Title: bcsE Cyclic di-GMP binding protein BcsE in Escherichia coli

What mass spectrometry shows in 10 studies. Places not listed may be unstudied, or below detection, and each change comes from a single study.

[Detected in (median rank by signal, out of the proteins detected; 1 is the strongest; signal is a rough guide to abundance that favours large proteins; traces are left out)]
biofilm | no. 910 of 2500 (1 study)
cultured cells | no. 1400 of 2300 (4 studies, 1100 to 1700)
cultured cells (Escherichia coli with Escherichia virus T7) | no. 1800 of 2700 (1 study)

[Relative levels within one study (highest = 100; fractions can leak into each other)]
fractions of cultured cells: membrane vesicles, gradient fraction 5 100, membrane vesicles, gradient fraction 4 98, membrane vesicles, gradient fraction 6 85, membrane vesicles, gradient fraction 3 82, down to membrane vesicles, gradient fraction 8 56

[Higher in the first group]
Escherichia coli K-12 MG1655 cultures; lon E240K suppressor vs rnpA49 parent, both at 30 C: 1.3x (n=2)
Escherichia coli K-12 MG1655 cultures; 5x rnpA49 amplification vs rnpA49 parent, both at 30 C: 2.1x (n=2)
Escherichia coli K-12 MG1655 cultures; 5x rnpA49 amplification vs rnpA49 parent, both at 40 C: 6.2x (n=2)

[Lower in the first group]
Escherichia coli K-12 cells; valine added vs no addition, editing-deficient IleRS: 2.5x (n=4)
Escherichia coli ATCC 25922 grown to early stationary phase in Mueller-Hinton broth; nitroxoline-resistant mutant M1 vs wild type: 1.8x (n=4)
Escherichia coli ATCC 25922 grown to early stationary phase in Mueller-Hinton broth; nitroxoline-resistant mutant M7 vs wild type: 2.1x (n=4)
Escherichia coli ATCC 25922 grown to early stationary phase in Mueller-Hinton broth; nitroxoline-resistant mutant M10 vs wild type: 2.3x (n=4)
Escherichia coli BW25113 cells grown in Mueller Hinton broth, stationary phase; tolC ybjP double deletion vs wild type, stationary phase: 2.2x (n=3)

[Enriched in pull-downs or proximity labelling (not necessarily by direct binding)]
pull-downs from Escherichia coli MG1655 lysate with His-tag immobilized DXPS; DXPS pull-down vs blank control: quantified only in DXPS bait (n=3, technical repeats)